## rnr Ribonuclease R in Staphylococcus aureus

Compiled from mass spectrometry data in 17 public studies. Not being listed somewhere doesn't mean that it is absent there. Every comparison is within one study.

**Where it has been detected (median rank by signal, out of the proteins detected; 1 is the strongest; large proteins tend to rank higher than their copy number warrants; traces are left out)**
* cultured cells: rank 560 of 1300 (16 studies, middle half 400 to 650)

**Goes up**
* growth on bovine serum vs growth on BHI — Staphylococcus aureus JE2 (MRSA) cultures grown on agar — 2.1-fold (n=5)

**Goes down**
* monensin-resistant mutant 2 vs susceptible parent strain — Staphylococcus aureus USA300 JE2 strains grown in Mueller-Hinton broth — 1.4-fold (n=2)
* growth in milk vs growth on bovine serum — Staphylococcus aureus JE2 (MRSA) cultures grown on agar — 1.9-fold (n=5)

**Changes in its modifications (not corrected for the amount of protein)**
* S174 phosphorylation (Q2G024): stp deletion vs wild type — Staphylococcus aureus cultures exposed to acidic DMEM — 3.1-fold lower (n=4)
* S174 phosphorylation (Q2G024): acidic pH 5.5 vs pH 7.4, wild type — Staphylococcus aureus NCTC 8325 cells — 1.5-fold lower (n=4)